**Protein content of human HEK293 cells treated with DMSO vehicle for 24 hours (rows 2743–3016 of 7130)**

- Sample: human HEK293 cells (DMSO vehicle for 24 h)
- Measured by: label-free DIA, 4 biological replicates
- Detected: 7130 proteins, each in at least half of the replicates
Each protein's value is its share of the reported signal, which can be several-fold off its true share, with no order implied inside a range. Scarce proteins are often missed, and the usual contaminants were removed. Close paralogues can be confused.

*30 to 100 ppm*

| gene | protein id | protein name |
| --- | --- | --- |
| AAR2 | Q9Y312 | Protein AAR2 homolog |
| AASS | Q9UDR5 | Alpha-aminoadipic semialdehyde synthase, mitochondrial |
| ADAT3 | Q96EY9 | Probable inactive tRNA-specific adenosine deaminase-like protein 3 |
| ADNP | Q9H2P0 | Activity-dependent neuroprotector homeobox protein |
| AGAP3 | Q96P47 | Arf-GAP with GTPase, ANK repeat and PH domain-containing protein 3 |
| AK3 | Q9UIJ7 | GTP:AMP phosphotransferase AK3, mitochondrial |
| AKAP8 | O43823 | A-kinase anchor protein 8 |
| ALKBH4 | Q9NXW9 | Alpha-ketoglutarate-dependent dioxygenase alkB homolog 4 |
| ANXA6 | P08133 | Annexin A6 |
| APIP | Q96GX9 | Methylthioribulose-1-phosphate dehydratase |
| ARHGEF2 | Q92974 | Rho guanine nucleotide exchange factor 2 |
| ARL8A | Q96BM9 | ADP-ribosylation factor-like protein 8A |
| ASF1B | Q9NVP2 | Histone chaperone ASF1B |
| ATG7 | O95352 | Ubiquitin-like modifier-activating enzyme ATG7 |
| ATL2 | Q8NHH9 | Atlastin-2 |
| ATP2B2/ATP2B3/ATP2B4/… | Q01814 | Plasma membrane calcium-transporting ATPase 2 |
| ATP6V1D | Q9Y5K8 | V-type proton ATPase subunit D |
| AUH | Q13825 | Methylglutaconyl-CoA hydratase, mitochondrial |
| AURKB | Q96GD4 | Aurora kinase B |
| BIRC5 | O15392 | Baculoviral IAP repeat-containing protein 5 |
| BOLA3 | Q53S33 | BolA-like protein 3 |
| C17orf75 | Q9HAS0 | Protein Njmu-R1 |
| C1D | Q13901 | Nuclear nucleic acid-binding protein C1D |
| C1orf198 | Q9H425 | Uncharacterized protein C1orf198 |
| CAMKK2 | Q96RR4 | Calcium/calmodulin-dependent protein kinase kinase 2 |
| CARNMT1 | Q8N4J0 | Carnosine N-methyltransferase |
| CARS2 | Q9HA77 | Probable cysteine--tRNA ligase, mitochondrial |
| CASP6 | P55212 | Caspase-6 |
| CCDC167 | Q9P0B6 | Coiled-coil domain-containing protein 167 |
| CCDC51 | Q96ER9 | Mitochondrial potassium channel |
| CD151 | P48509 | CD151 antigen |
| CDC27 | P30260 | Cell division cycle protein 27 homolog |
| CHMP6 | Q96FZ7 | Charged multivesicular body protein 6 |
| CISD1 | Q9NZ45 | CDGSH iron-sulfur domain-containing protein 1 |
| CIZ1 | Q9ULV3 | Cip1-interacting zinc finger protein |
| CLPTM1L | Q96KA5 | Lipid scramblase CLPTM1L |
| CLPX | O76031 | ATP-dependent clpX-like chaperone, mitochondrial |
| CNN2 | Q99439 | Calponin-2 |
| COMMD2 | Q86X83 | COMM domain-containing protein 2 |
| COMMD7 | Q86VX2 | COMM domain-containing protein 7 |
| CRADD | P78560 | Death domain-containing protein CRADD |
| CRAT | P43155 | Carnitine O-acetyltransferase |
| CREB1 | P16220 | Cyclic AMP-responsive element-binding protein 1 |
| CSRP2 | Q16527 | Cysteine and glycine-rich protein 2 |
| CWF19L1 | Q69YN2 | CWF19-like protein 1 |
| DAG1 | Q14118 | Dystroglycan 1 |
| DCAF1 | Q9Y4B6 | DDB1- and CUL4-associated factor 1 |
| DDX20 | Q9UHI6 | Probable ATP-dependent RNA helicase DDX20 |
| DDX28 | Q9NUL7 | Probable ATP-dependent RNA helicase DDX28 |
| DERL2 | Q9GZP9 | Derlin-2 |
| DHX40 | Q8IX18 | Probable ATP-dependent RNA helicase DHX40 |
| DVL2/DVL3 | O14641 | Segment polarity protein dishevelled homolog DVL-2 |
| EFNB1 | P98172 | Ephrin-B1 |
| EIPR1 | Q53HC9 | EARP and GARP complex-interacting protein 1 |
| EP400 | Q96L91 | E1A-binding protein p400 |
| ERAL1 | O75616 | GTPase Era, mitochondrial |
| ERGIC3 | Q9Y282 | Endoplasmic reticulum-Golgi intermediate compartment protein 3 |
| ESF1 | Q9H501 | ESF1 homolog |
| ESYT2 | A0FGR8 | Extended synaptotagmin-2 |
| ETHE1 | O95571 | Persulfide dioxygenase ETHE1, mitochondrial |
| EXOC3 | O60645 | Exocyst complex component 3 |
| FAM114A2 | Q9NRY5 | Protein FAM114A2 |
| FAM3C | Q92520 | Protein FAM3C |
| FKBP14 | Q9NWM8 | Peptidyl-prolyl cis-trans isomerase FKBP14 |
| FKBP9 | O95302 | Peptidyl-prolyl cis-trans isomerase FKBP9 |
| FOXRED1 | Q96CU9 | FAD-dependent oxidoreductase domain-containing protein 1 |
| FTSJ3 | Q8IY81 | pre-rRNA 2'-O-ribose RNA methyltransferase FTSJ3 |
| GET4 | Q7L5D6 | Golgi to ER traffic protein 4 homolog |
| GLE1 | Q53GS7 | mRNA export factor GLE1 |
| GLG1 | Q92896 | Golgi apparatus protein 1 |
| GLRX5 | Q86SX6 | Glutaredoxin-related protein 5, mitochondrial |
| GNA13 | Q14344 | Guanine nucleotide-binding protein subunit alpha-13 |
| GOLPH3L | Q9H4A5 | Golgi phosphoprotein 3-like |
| GPHN | Q9NQX3 | Gephyrin |
| GTF2B | Q00403 | Transcription initiation factor IIB |
| GTPBP8 | Q8N3Z3 | GTP-binding protein 8 |
| HDDC3 | Q8N4P3 | Guanosine-3',5'-bis(diphosphate) 3'-pyrophosphohydrolase MESH1 |
| HDHD3 | Q9BSH5 | Haloacid dehalogenase-like hydrolase domain-containing protein 3 |
| HIP1 | O00291 | Huntingtin-interacting protein 1 |
| HLA-B/HLA-A | P01889 | HLA class I histocompatibility antigen, B alpha chain |
| HMGCL | P35914 | Hydroxymethylglutaryl-CoA lyase, mitochondrial |
| HMOX1 | P09601 | Heme oxygenase 1 |
| HOXB5/HOXB9/HOXB7/… | P09067 | Homeobox protein Hox-B5 |
| HSD17B11 | Q8NBQ5 | Estradiol 17-beta-dehydrogenase 11 |
| IGF2BP2 | Q9Y6M1 | Insulin-like growth factor 2 mRNA-binding protein 2 |
| IMPDH1 | P20839 | Inosine-5'-monophosphate dehydrogenase 1 |
| IRF2BP1 | Q8IU81 | Interferon regulatory factor 2-binding protein 1 |
| JAGN1 | Q8N5M9 | Protein jagunal homolog 1 |
| JMJD6 | Q6NYC1 | Bifunctional arginine demethylase and lysyl-hydroxylase JMJD6 |
| KCTD15 | Q96SI1 | BTB/POZ domain-containing protein KCTD15 |
| KGD4 | P82909 | Alpha-ketoglutarate dehydrogenase component 4 |
| KIF4A/KIF4B | O95239 | Chromosome-associated kinesin KIF4A |
| KNSTRN | Q9Y448 | Small kinetochore-associated protein |
| LARP7 | Q4G0J3 | La-related protein 7 |
| LATS1 | O95835 | Serine/threonine-protein kinase LATS1 |
| LIN7A | O14910 | Protein lin-7 homolog A |
| LMF2 | Q9BU23 | Lipase maturation factor 2 |
| LRCH4 | O75427 | Leucine-rich repeat and calponin homology domain-containing protein 4 |
| LSM14B | Q9BX40 | Protein LSM14 homolog B |
| MAGT1 | Q9H0U3 | Dolichyl-diphosphooligosaccharide--protein glycosyltransferase subunit MAGT1 |
| MAPK9 | P45984 | Mitogen-activated protein kinase 9 |
| MAPKAPK2 | P49137 | MAP kinase-activated protein kinase 2 |
| MBD3 | O95983 | Methyl-CpG-binding domain protein 3 |
| MED8 | Q96G25 | Mediator of RNA polymerase II transcription subunit 8 |
| METTL16 | Q86W50 | RNA N(6)-adenosine-methyltransferase METTL16 |
| METTL5 | Q9NRN9 | rRNA N(6)-adenosine-methyltransferase METTL5 |
| MIA3 | Q5JRA6 | Transport and Golgi organization protein 1 homolog |
| MINDY3 | Q9H8M7 | Ubiquitin carboxyl-terminal hydrolase MINDY-3 |
| MINPP1 | Q9UNW1 | Multiple inositol polyphosphate phosphatase 1 |
| MIPEP | Q99797 | Mitochondrial intermediate peptidase |
| MKRN2 | Q9H000 | E3 ubiquitin-protein ligase makorin-2 |
| MLF2 | Q15773 | Myeloid leukemia factor 2 |
| MPDU1 | O75352 | Mannose-P-dolichol utilization defect 1 protein |
| MPV17 | P39210 | Mitochondrial inner membrane protein Mpv17 |
| MRPL13 | Q9BYD1 | Large ribosomal subunit protein uL13m |
| MRPL23 | Q16540 | Large ribosomal subunit protein uL23m |
| MRPL53 | Q96EL3 | Large ribosomal subunit protein mL53 |
| MRPL9 | Q9BYD2 | Large ribosomal subunit protein bL9m |
| MRPS21 | P82921 | Small ribosomal subunit protein bS21m |
| MRPS33 | Q9Y291 | Small ribosomal subunit protein mS33 |
| MRPS35 | P82673 | Small ribosomal subunit protein mS35 |
| MRPS9 | P82933 | Small ribosomal subunit protein uS9m |
| MSI1 | O43347 | RNA-binding protein Musashi homolog 1 |
| MSI2 | Q96DH6 | RNA-binding protein Musashi homolog 2 |
| MT1M/MT1E/MT1X/… | Q8N339 | Metallothionein-1M |
| MTA1 | Q13330 | Metastasis-associated protein MTA1 |
| MTIF2 | P46199 | Translation initiation factor IF-2, mitochondrial |
| MVB12A | Q96EY5 | Multivesicular body subunit 12A |
| MYO1B | O43795 | Unconventional myosin-Ib |
| MYO1D/MYO1G | O94832 | Unconventional myosin-Id |
| NARS2 | Q96I59 | Asparaginyl-tRNA synthetase |
| NAV1 | Q8NEY1 | Neuron navigator 1 |
| NCAM1 | P13591 | Neural cell adhesion molecule 1 |
| NDUFA11 | Q86Y39 | NADH dehydrogenase [ubiquinone] 1 alpha subcomplex subunit 11 |
| NDUFB3 | O43676 | NADH dehydrogenase [ubiquinone] 1 beta subcomplex subunit 3 |
| NDUFS4 | O43181 | NADH dehydrogenase [ubiquinone] iron-sulfur protein 4, mitochondrial |
| NEK9 | Q8TD19 | Serine/threonine-protein kinase Nek9 |
| NELFCD | Q8IXH7 | Negative elongation factor C/D |
| NF2 | P35240 | Merlin |
| NHERF2 | Q15599 | Na(+)/H(+) exchange regulatory cofactor NHE-RF2 |
| NIPBL | Q6KC79 | Nipped-B-like protein |
| NME3 | Q13232 | Nucleoside diphosphate kinase 3 |
| NOL9 | Q5SY16 | Polynucleotide 5'-hydroxyl-kinase NOL9 |
| NOP53 | Q9NZM5 | Ribosome biogenesis protein NOP53 |
| NOPCHAP1 | Q8N5I9 | NOP protein chaperone 1 |
| NRF1 | Q16656 | Nuclear respiratory factor 1 |
| NT5DC3 | Q86UY8 | 5'-nucleotidase domain-containing protein 3 |
| NUBP2 | Q9Y5Y2 | Cytosolic Fe-S cluster assembly factor NUBP2 |
| NUDT15 | Q9NV35 | Nucleotide triphosphate diphosphatase NUDT15 |
| OCLN | Q16625 | Occludin |
| OGFR | Q9NZT2 | Opioid growth factor receptor |
| OTUD4 | Q01804 | OTU domain-containing protein 4 |
| OVCA2 | Q8WZ82 | Esterase OVCA2 |
| P4HA2 | O15460 | Prolyl 4-hydroxylase subunit alpha-2 |
| PANK2/PANK3 | Q9BZ23 | Pantothenate kinase 2, mitochondrial |
| PATL1 | Q86TB9 | Protein PAT1 homolog 1 |
| PCK2 | Q16822 | Phosphoenolpyruvate carboxykinase [GTP], mitochondrial |
| PDCD2L | Q9BRP1 | Programmed cell death protein 2-like |
| PDHX | O00330 | Pyruvate dehydrogenase protein X component, mitochondrial |
| PDLIM7 | Q9NR12 | PDZ and LIM domain protein 7 |
| PET100 | P0DJ07 | Protein PET100 homolog, mitochondrial |
| PHF3 | Q92576 | PHD finger protein 3 |
| PIGU | Q9H490 | GPI-anchor transamidase component PIGU |
| PIK3C3 | Q8NEB9 | Phosphatidylinositol 3-kinase catalytic subunit type 3 |
| PKN1 | Q16512 | Serine/threonine-protein kinase N1 |
| PLOD2 | O00469 | Procollagen-lysine,2-oxoglutarate 5-dioxygenase 2 |
| POLR1E | Q9GZS1 | DNA-directed RNA polymerase I subunit RPA49 |
| POLR3F | Q9H1D9 | DNA-directed RNA polymerase III subunit RPC6 |
| PPAN | Q9NQ55 | Suppressor of SWI4 1 homolog |
| PPFIA1 | Q13136 | Liprin-alpha-1 |
| PPHLN1 | Q8NEY8 | Periphilin-1 |
| PPP1R10 | Q96QC0 | Serine/threonine-protein phosphatase 1 regulatory subunit 10 |
| PPP2R5C | Q13362 | Serine/threonine-protein phosphatase 2A 56 kDa regulatory subunit gamma isoform |
| PRPF38A | Q8NAV1 | Pre-mRNA-splicing factor 38A |
| PRPF39 | Q86UA1 | Pre-mRNA-processing factor 39 |
| PTDSS2 | Q9BVG9 | Phosphatidylserine synthase 2 |
| PUS1 | Q9Y606 | Pseudouridylate synthase 1 homolog |
| PXMP2 | Q9NR77 | Peroxisomal membrane protein 2 |
| QPCTL | Q9NXS2 | Glutaminyl-peptide cyclotransferase-like protein |
| QRSL1 | Q9H0R6 | Glutamyl-tRNA(Gln) amidotransferase subunit A, mitochondrial |
| RAB24 | Q969Q5 | Ras-related protein Rab-24 |
| RAB3GAP2 | Q9H2M9 | Rab3 GTPase-activating protein non-catalytic subunit |
| RAB8B | Q92930 | Ras-related protein Rab-8B |
| RABIF | P47224 | Guanine nucleotide exchange factor MSS4 |
| RABL3 | Q5HYI8 | Rab-like protein 3 |
| RAC3 | P60763 | Ras-related C3 botulinum toxin substrate 3 |
| RALB | P11234 | Ras-related protein Ral-B |
| RB1CC1 | Q8TDY2 | RB1-inducible coiled-coil protein 1 |
| RBBP5 | Q15291 | Retinoblastoma-binding protein 5 |
| RDH13 | Q8NBN7 | Retinol dehydrogenase 13 |
| RDH14 | Q9HBH5 | Retinol dehydrogenase 14 |
| RNMT | O43148 | mRNA cap guanine-N(7) methyltransferase |
| RP2 | O75695 | Protein XRP2 |
| RPL26L1 | Q9UNX3 | Ribosomal protein uL24-like |
| RPL7L1 | Q6DKI1 | Ribosomal protein uL30-like |
| RPUSD3 | Q6P087 | Mitochondrial mRNA pseudouridine synthase RPUSD3 |
| SCAF11 | Q99590 | Protein SCAF11 |
| SCCPDH | Q8NBX0 | Saccharopine dehydrogenase-like oxidoreductase |
| SDAD1 | Q9NVU7 | Protein SDA1 homolog |
| SDE2 | Q6IQ49 | Splicing regulator SDE2 |
| SDHC | Q99643 | Succinate dehydrogenase cytochrome b560 subunit, mitochondrial |
| SEL1L | Q9UBV2 | Protein sel-1 homolog 1 |
| SEPTIN8 | Q92599 | Septin-8 |
| SH3BP1/BARGIN | Q9Y3L3 | SH3 domain-binding protein 1 |
| SKIC2 | Q15477 | Superkiller complex protein 2 |
| SLC25A17 | O43808 | Peroxisomal membrane protein PMP34 |
| SLC27A4 | Q6P1M0 | Long-chain fatty acid transport protein 4 |
| SLC2A1 | P11166 | Solute carrier family 2, facilitated glucose transporter member 1 |
| SLC31A1 | O15431 | High affinity copper uptake protein 1 |
| SLC37A4 | O43826 | Glucose-6-phosphate exchanger SLC37A4 |
| SLC4A1AP | Q9BWU0 | Kanadaptin |
| SMARCA1 | P28370 | SWI/SNF-related matrix-associated actin-dependent regulator of chromatin subfamily A member 1 |
| SMIM12 | Q96EX1 | Small integral membrane protein 12 |
| SNX4 | O95219 | Sorting nexin-4 |
| SORT1 | Q99523 | Sortilin |
| SPAG7 | O75391 | Sperm-associated antigen 7 |
| SRA1 | Q9HD15 | Steroid receptor RNA activator 1 |
| STARD3NL | O95772 | STARD3 N-terminal-like protein |
| STAT3 | P40763 | Signal transducer and activator of transcription 3 |
| STK10 | O94804 | Serine/threonine-protein kinase 10 |
| STRIP1 | Q5VSL9 | Striatin-interacting protein 1 |
| STX7 | O15400 | Syntaxin-7 |
| STX8 | Q9UNK0 | Syntaxin-8 |
| SUGP1 | Q8IWZ8 | SURP and G-patch domain-containing protein 1 |
| SUGP2 | Q8IX01 | SURP and G-patch domain-containing protein 2 |
| SUN1 | O94901 | SUN domain-containing protein 1 |
| SYNJ1 | O43426 | Synaptojanin-1 |
| TAF15 | Q92804 | TATA-binding protein-associated factor 2N |
| TAMM41 | Q96BW9 | Phosphatidate cytidylyltransferase, mitochondrial |
| TBC1D13 | Q9NVG8 | TBC1 domain family member 13 |
| TBL1Y/TBL1XR1/TBL1X | Q9BQ87 | F-box-like/WD repeat-containing protein TBL1Y |
| TCF25 | Q9BQ70 | Ribosome quality control complex subunit TCF25 |
| TDP2 | O95551 | Tyrosyl-DNA phosphodiesterase 2 |
| TEX10 | Q9NXF1 | Testis-expressed protein 10 |
| TEX264 | Q9Y6I9 | Testis-expressed protein 264 |
| THUMPD3 | Q9BV44 | tRNA (guanine(6)-N(2))-methyltransferase THUMP3 |
| TIMELESS | Q9UNS1 | Protein timeless homolog |
| TIMM29 | Q9BSF4 | Mitochondrial import inner membrane translocase subunit Tim29 |
| TMED1 | Q13445 | Transmembrane emp24 domain-containing protein 1 |
| TMED4 | Q7Z7H5 | Transmembrane emp24 domain-containing protein 4 |
| TMEM106B | Q9NUM4 | Transmembrane protein 106B |
| TMEM167A | Q8TBQ9 | Protein kish-A |
| TMEM30A/TMEM30B | Q9NV96 | Cell cycle control protein 50A |
| TMEM41B | Q5BJD5 | Transmembrane protein 41B |
| TMUB2 | Q71RG4 | Transmembrane and ubiquitin-like domain-containing protein 2 |
| TOM1L1 | O75674 | TOM1-like protein 1 |
| TOR3A | Q9H497 | Torsin-3A |
| TOX4 | O94842 | TOX high mobility group box family member 4 |
| TP53BP1 | Q12888 | TP53-binding protein 1 |
| TRIM24 | O15164 | Transcription intermediary factor 1-alpha |
| TRMT1L | Q7Z2T5 | tRNA (guanine(27)-N(2))-dimethyltransferase |
| TSEN34 | Q9BSV6 | tRNA-splicing endonuclease subunit Sen34 |
| TXN2 | Q99757 | Thioredoxin, mitochondrial |
| UBE2R2 | Q712K3 | Ubiquitin-conjugating enzyme E2 R2 |
| UBE3A | Q05086 | Ubiquitin-protein ligase E3A |
| UBE3C | Q15386 | Ubiquitin-protein ligase E3C |
| UBR4 | Q5T4S7 | E3 ubiquitin-protein ligase UBR4 |
| UIMC1 | Q96RL1 | BRCA1-A complex subunit RAP80 |
| URB2 | Q14146 | Unhealthy ribosome biogenesis protein 2 homolog |
| USP36 | Q9P275 | Ubiquitin carboxyl-terminal hydrolase 36 |
| VAC14 | Q08AM6 | Protein VAC14 homolog |
| VAV2 | P52735 | Guanine nucleotide exchange factor VAV2 |
| VWA8 | A3KMH1 | von Willebrand factor A domain-containing protein 8 |
| WAPL | Q7Z5K2 | Wings apart-like protein homolog |
| WASL | O00401 | Actin nucleation-promoting factor WASL |
| WDR26 | Q9H7D7 | WD repeat-containing protein 26 |
| WDR55 | Q9H6Y2 | WD repeat-containing protein 55 |
| WDR73 | Q6P4I2 | Integrator complex assembly factor WDR73 |
| WRNIP1 | Q96S55 | ATPase WRNIP1 |
| YEATS2 | Q9ULM3 | YEATS domain-containing protein 2 |
| YIF1A | O95070 | Protein YIF1A |
| YTHDC1 | Q96MU7 | YTH domain-containing protein 1 |
| ZBTB8OS | Q8IWT0 | Protein archease |
| ZNHIT2 | Q9UHR6 | Zinc finger HIT domain-containing protein 2 |